PPA2 – inorganic diphosphatase, Gallus gallus [A0A1D5PM39]

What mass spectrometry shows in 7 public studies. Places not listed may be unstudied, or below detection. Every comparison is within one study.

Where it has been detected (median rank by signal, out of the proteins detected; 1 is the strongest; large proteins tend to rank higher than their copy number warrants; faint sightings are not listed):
* liver — rank 540 of 5300 (1 study)
* bursa of Fabricius (Gallus gallus with Reticuloendotheliosis virus) — rank 1100 of 5600 (1 study)
* midbrain — rank 1700 of 5800 (1 study)
* embryonic fibroblasts — rank 1200 of 2300 (1 study)
* DT40 cells — rank 1700 of 4100 (1 study)
* brain — rank 2200 of 6300 (1 study)
* chondrogenic micromass culture — rank 2500 of 5900 (1 study)